## VPS13D, Vacuolar protein sorting 13 homolog D, Gallus gallus [A0A1D5PLB6]

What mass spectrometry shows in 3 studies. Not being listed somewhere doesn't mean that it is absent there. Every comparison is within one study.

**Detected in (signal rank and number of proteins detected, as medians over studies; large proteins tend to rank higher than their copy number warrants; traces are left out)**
  DT40 cells — rank 2900 of 6100 (1 study)
  bursa of Fabricius (Gallus gallus with Reticuloendotheliosis virus) — rank 2900 of 5600 (1 study)
  liver — rank 3700 of 5300 (1 study)